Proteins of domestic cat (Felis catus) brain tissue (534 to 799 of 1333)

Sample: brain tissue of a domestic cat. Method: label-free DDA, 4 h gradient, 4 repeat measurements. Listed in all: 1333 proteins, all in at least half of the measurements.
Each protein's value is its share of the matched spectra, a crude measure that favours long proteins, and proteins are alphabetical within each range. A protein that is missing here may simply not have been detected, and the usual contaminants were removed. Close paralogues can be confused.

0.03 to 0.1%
  AAK1 AP2-associated protein kinase 1
  AHCYL1 S-adenosyl-L-homocysteine hydrolase NAD binding domain-containing protein
  AHNAK AHNAK nucleoprotein
  AIFM1 Apoptosis inducing factor mitochondria associated 1
  AK4 Adenylate kinase 4
  ATP2B2 Calcium-transporting ATPase
  ATP5F1D ATP synthase F(1) complex subunit delta, mitochondrial
  ATP5PF ATP synthase peripheral stalk subunit F6, mitochondrial
  CLU Clusterin
  COPS7A PCI domain-containing protein
  CORO1A Coronin
  CORO2B Coronin
  CPE Carboxypeptidase E
  CPNE1 C2 domain-containing protein
  CTTN SH3 domain-containing protein
  DBT Dihydrolipoamide acetyltransferase component of pyruvate dehydrogenase complex
  DYNC1I1 Dynein cytoplasmic 1 intermediate chain 1
  EFHD2 EF-hand domain-containing protein
  FKBP4 peptidylprolyl isomerase
  FN3KRP protein-ribulosamine 3-kinase
  GART Trifunctional purine biosynthetic protein adenosine-3
  GNAQ Guanine nucleotide-binding protein subunit alpha
  GNB5 G protein subunit beta 5
  GPHN MoaB/Mog domain-containing protein
  GPX1 Glutathione peroxidase
  ISYNA1 Inositol-3-phosphate synthase 1
  LCMT1 Leucine carboxyl methyltransferase 1
  LONP1 Lon protease homolog, mitochondrial
  MACF1 Microtubule actin crosslinking factor 1
  MTX2 Metaxin 2
  NAP1L1 Nucleosome assembly protein 1 like 1
  NDUFS4 NADH dehydrogenase [ubiquinone] iron-sulfur protein 4, mitochondrial
  NIF3L1 NIF3-like protein 1
  NIT2 Omega-amidase NIT2
  NTM Ig-like domain-containing protein
  OAT Ornithine aminotransferase
  PALS2 Membrane palmitoylated protein 6
  PDAP1 Casein kinase substrate phosphoprotein PP28 domain-containing protein
  PDCD6IP BRO1 domain-containing protein
  PNPO pyridoxal 5'-phosphate synthase
  PPP1CA Serine/threonine-protein phosphatase
  PSMA1 Proteasome subunit alpha type-1
  PSMB3 Proteasome subunit beta
  RAB18 Ras-related protein Rab-18
  RAB5A RAB5A, member RAS oncogene family
  RGS7 Regulator of G protein signaling 7
  RTRAF RNA transcription, translation and transport factor protein
  SARS1 serine--tRNA ligase
  SEPTIN6 Septin-type G domain-containing protein
  STIP1 Stress-induced-phosphoprotein 1
  SYN3 Synapsin III
  TIMM10 Mitochondrial import inner membrane translocase subunit
  TPRG1L Actin related protein 2/3 complex subunit 4

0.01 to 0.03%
  A0A291NHA8 Ig lambda variable
  A0ABI7WGD1 RRM domain-containing protein
  A0ABI7WXP0 COP9 signalosome subunit 8
  A0ABI7XI52 Cytochrome c oxidase subunit 7A2, mitochondrial
  A0ABI7XR57 Ig-like domain-containing protein
  A0ABI7XUW7 Large ribosomal subunit protein P1
  A0ABI7XZQ9 Tim10-like domain-containing protein
  A0ABI7YCE7 Acylphosphatase
  A0ABI7YWJ1 ES1 protein homolog, mitochondrial
  A0ABI7YZB8 Dynein light chain roadblock-type 1
  A0ABI7ZLH7 Dynein light chain
  A0ABI7ZPU9 NADP-dependent oxidoreductase domain-containing protein
  A0ABI7ZTK3 DENN domain containing 6A
  A0ABI7ZZG6 Isochorismatase domain containing 2
  A0ABI8A408 Coronin
  A0ABI8AF47 Ig-like domain-containing protein
  A0ABI8AMQ4 PITH domain-containing protein
  A0ABI8ARM0 Elongation factor 1-gamma
  A1BG Ig-like domain-containing protein
  ABI1 Abl interactor 1
  ACADVL Very long-chain specific acyl-CoA dehydrogenase, mitochondrial
  ADAP1 ArfGAP with dual PH domains 1
  ADH5 S-(hydroxymethyl)glutathione dehydrogenase
  AIMP1 tRNA-binding domain-containing protein
  AKAP12 A kinase-anchoring proteins AKAP-5 and AKAP-12 calmodulin (CaM)-binding domain-containing protein
  ALDH1L1 10-formyltetrahydrofolate dehydrogenase
  ALDH4A1 Multifunctional fusion protein
  ALPK3 PDZ domain-containing protein
  ANLN PH domain-containing protein
  ANP32A Acidic leucine-rich nuclear phosphoprotein 32 family member
  AP2S1 AP-2 complex subunit sigma
  AP3D1 AP-3 complex subunit delta domain-containing protein
  APPL2 Adaptor protein, phosphotyrosine interacting with PH domain and leucine zipper 2
  ARL3 ARF like GTPase 3
  ARPC3 Actin-related protein 2/3 complex subunit 3
  ASAH1 Acid ceramidase
  ATP2B1 Calcium-transporting ATPase
  BASP1 Brain abundant membrane attached signal protein 1
  BLVRB NAD(P)-binding domain-containing protein
  BRK1 BRICK1 subunit of SCAR/WAVE actin nucleating complex
  C3 Complement C3
  CAMK1D Protein kinase domain-containing protein
  CAMK4 Protein kinase domain-containing protein
  CASKIN1 CASK interacting protein 1
  CDC37 Hsp90 co-chaperone Cdc37
  CEP170 FHA domain-containing protein
  CETN2 EF-hand domain-containing protein
  CISD1 CDGSH iron-sulfur domain-containing protein 2
  CLIP2 CAP-Gly domain containing linker protein 2
  CLNS1A Methylosome subunit pICln
  CLSTN1 Calsyntenin 1
  CLTB Clathrin light chain
  CNN1 Calponin
  CORO1B Coronin
  COX5B Cytochrome c oxidase subunit 5B, mitochondrial
  CPNE5 Copine 5
  CPNE6 Copine 6
  CPPED1 Serine/threonine-protein phosphatase CPPED1
  CSDE1 Cold shock domain containing E1
  CSRP1 Cysteine and glycine-rich protein 1
  CSTB Cystatin domain-containing protein
  CTBP1 C-terminal binding protein 1
  CTSB Cathepsin B
  CUL2 Cullin family profile domain-containing protein
  CUTA CutA divalent cation tolerance homolog
  CYRIB CYFIP related Rac1 interactor B
  DDX39B RNA helicase
  DDX6 RNA helicase
  DLG3 Discs large MAGUK scaffold protein 3
  DMXL2 RAVE complex protein Rav1 C-terminal domain-containing protein
  DNAJA1 DnaJ heat shock protein family (Hsp40) member A1
  DNAJA2 DnaJ heat shock protein family (Hsp40) member A2
  DUSP3 Dual specificity protein phosphatase
  DYNC1LI2 Dynein light intermediate chain
  ECI1 Enoyl-CoA delta isomerase 1
  EEA1 Early endosome antigen 1
  EIF3J Eukaryotic translation initiation factor 3 subunit J
  ELAVL3 ELAV-like protein
  ENPP6 glycerophosphocholine cholinephosphodiesterase
  ERP29 Endoplasmic reticulum resident protein 29
  FAM114A2 Family with sequence similarity 114 member A2
  FNBP1 Formin binding protein 1
  FSD1L Fibronectin type III and SPRY domain containing 1 like
  G3BP2 G3BP stress granule assembly factor 2
  GABARAPL1 GABA type A receptor associated protein like 1
  GAP43 Neuromodulin
  GID8 CTLH domain-containing protein
  GLRX Glutaredoxin-1
  GMFB Glia maturation factor
  GNAI1 Guanine nucleotide-binding protein G(i) subunit alpha-1
  GNG2 Guanine nucleotide-binding protein subunit gamma
  GRB2 Growth factor receptor bound protein 2
  GRHPR Glyoxylate and hydroxypyruvate reductase
  GRIPAP1 GRIP1 associated protein 1
  GSS Glutathione synthetase
  GSTO1 Glutathione-dependent dehydroascorbate reductase
  GUK1 guanylate kinase
  HAPLN2 Hyaluronan and proteoglycan link protein 2
  HAPLN4 Hyaluronan and proteoglycan link protein 4
  HDHD2 Haloacid dehalogenase-like hydrolase domain-containing protein 2
  HEBP1 Heme-binding protein 1
  HIBADH 3-hydroxyisobutyrate dehydrogenase
  HNRNPD RRM domain-containing protein
  HNRNPDL RRM domain-containing protein
  HPCA Neuron-specific calcium-binding protein hippocalcin
  HSD17B4 Hydroxysteroid 17-beta dehydrogenase 4
  HSPB6 SHSP domain-containing protein
  HTRA2 PDZ domain-containing protein
  HYI Hydroxypyruvate isomerase (putative)
  ICAM5 Ig-like domain-containing protein
  IQSEC1 SEC7 domain-containing protein
  ITPKA Kinase
  KBTBD11 BTB domain-containing protein
  KCNAB2 Voltage-gated potassium channel subunit beta-2
  KIAA0513 SBF1/SBF2 domain-containing protein
  KIF21A Kinesin motor domain-containing protein
  KPNB1 Importin N-terminal domain-containing protein
  LANCL2 LanC like 2
  LASP1 LIM and SH3 domain protein 1
  LHPP Phospholysine phosphohistidine inorganic pyrophosphate phosphatase
  LIN7A Protein lin-7 homolog
  LIN7B Protein lin-7 homolog
  LSAMP Limbic system associated membrane protein
  MAPK10 Stress-activated protein kinase JNK
  MAPK3 Mitogen-activated protein kinase
  MAPRE2 Microtubule associated protein RP/EB family member 2
  MRPL13 UBC core domain-containing protein
  MT-CO2 Cytochrome c oxidase subunit 2
  MYH11 Myosin heavy chain 11
  MYH14 Myosin heavy chain 14
  MYL9 EF-hand domain-containing protein
  MYO5A Myosin VA
  NDUFV3 NADH dehydrogenase [ubiquinone] flavoprotein 3, mitochondrial
  NID1 Nidogen 1
  NONO RRM domain-containing protein
  NOVA2 K Homology domain-containing protein
  NPM1 Nucleophosmin
  NRXN1 Neurexin-1
  NT5C1A 5'-nucleotidase, cytosolic IA
  NUDC Nuclear migration protein nudC
  NUMB Protein numb homolog
  NUMBL Numb-like protein
  NUTF2 NTF2-related export protein
  OGA GH84 domain-containing protein
  OTUB1 Ubiquitin thioesterase
  PA2G4 Peptidase M24 domain-containing protein
  PCBP1 K Homology domain-containing protein
  PCCA Propionyl-CoA carboxylase alpha chain, mitochondrial
  PCCB Propionyl-CoA carboxylase beta chain, mitochondrial
  PCLO Piccolo presynaptic cytomatrix protein
  PDCD5 Programmed cell death 5
  PDE1A Phosphodiesterase
  PDHX Dihydrolipoamide acetyltransferase component of pyruvate dehydrogenase complex
  PFDN4 Prefoldin subunit 4
  PGD 6-phosphogluconate dehydrogenase, decarboxylating
  PGLS 6-phosphogluconolactonase
  PIP4K2A Phosphatidylinositol 5-phosphate 4-kinase type-2 alpha
  PITPNA Phosphatidylinositol transfer protein alpha isoform
  PPA2 inorganic diphosphatase
  PPM1E PPM-type phosphatase domain-containing protein
  PPM1H PPM-type phosphatase domain-containing protein
  PPP1R9B PDZ domain-containing protein
  PREP Prolyl endopeptidase
  PREPL Prolyl endopeptidase
  PRKAR1A cAMP-dependent protein kinase type I-alpha regulatory subunit
  PRPF19 Pre-mRNA-processing factor 19
  PSMA4 Proteasome subunit alpha type
  PSMA6 Proteasome subunit alpha type
  PSMB4 Proteasome subunit beta
  PSMC2 26S proteasome regulatory subunit 7
  PSMD1 26S proteasome non-ATPase regulatory subunit 1
  PSMD14 MPN domain-containing protein
  PSMD2 26S proteasome non-ATPase regulatory subunit 2
  PSPC1 Paraspeckle component 1
  PTPRD protein-tyrosine-phosphatase
  RABEP1 Rabaptin, RAB GTPase binding effector protein 1
  RAP1A small monomeric GTPase
  RAP1GAP Rap-GAP domain-containing protein
  RAP2B Ras-related protein Rap-2
  RGS6 Regulator of G protein signaling 6
  RIMS1 Regulating synaptic membrane exocytosis 1
  RPS27A Ubiquitin-ribosomal protein eS31 fusion protein
  SCOC Short coiled-coil protein
  SDCBP PDZ domain-containing protein
  SGTB SGTA homodimerisation domain-containing protein
  SH3GL3 SH3 domain containing GRB2 like 3, endophilin A3
  SH3GLB1 Endophilin-B1
  SHMT1 Serine hydroxymethyltransferase
  SHMT2 Serine hydroxymethyltransferase
  SRSF10 RRM domain-containing protein
  SRSF7 Serine and arginine rich splicing factor 7
  ST13 STI1 domain-containing protein
  SUGT1 SGT1 homolog, MIS12 kinetochore complex assembly cochaperone
  SWAP70 PH domain-containing protein
  SYNCRIP Synaptotagmin binding cytoplasmic RNA interacting protein
  SYT2 Synaptotagmin
  TAGLN2 Transgelin
  TALDO1 Transaldolase
  TFAM Transcription factor A, mitochondrial
  TMEM91 2-oxoisovalerate dehydrogenase subunit alpha
  TOMM70 Translocase of outer mitochondrial membrane 70
  TPPP3 Tubulin polymerization-promoting protein family member 3
  TTR Transthyretin
  TUBB1 Tubulin beta chain
  UBE2K E2 ubiquitin-conjugating enzyme
  VAPA Vesicle-associated membrane protein-associated protein A
  VAT1L Enoyl reductase (ER) domain-containing protein
  VBP1 Prefoldin subunit 3
  VPS26B VPS26, retromer complex component B
  VPS29 Vacuolar protein sorting-associated protein 29
  VPS35 Vacuolar protein sorting-associated protein 35
  WDR37 WD repeat-containing protein 37
  YARS1 Tyrosine--tRNA ligase